## Trypanosoma cruzi TCDM_02525, Pyrroline-5-carboxylate reductase [V5BVR2]

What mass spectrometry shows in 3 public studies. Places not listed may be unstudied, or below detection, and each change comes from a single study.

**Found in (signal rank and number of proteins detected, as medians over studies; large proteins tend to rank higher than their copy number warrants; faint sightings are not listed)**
* cultured cells | #290 of 3200 (3 studies, 150 to 850)
* cultured cells (Trypanosoma cruzi with Rattus norvegicus) | #600 of 3100 (1 study)

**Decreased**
* metacyclic trypomastigotes vs epimastigotes [Trypanosoma cruzi Sylvio X10 metacyclic trypomastigotes purified from culture vs Trypanosoma cruzi Sylvio X10 epimastigotes from axenic culture]: 1.6x (n=4)
* amastigotes vs epimastigotes [Trypanosoma cruzi Sylvio X10 amastigotes purified from infected H9-C2 cardiomyocyte cultures vs Trypanosoma cruzi Sylvio X10 epimastigotes from axenic culture]: 3x (n=4)
* cell-derived trypomastigotes vs epimastigotes [Trypanosoma cruzi Sylvio X10 cell culture-derived trypomastigotes from infected H9-C2 cardiomyocyte cultures vs Trypanosoma cruzi Sylvio X10 epimastigotes from axenic culture]: 2.2x (n=4)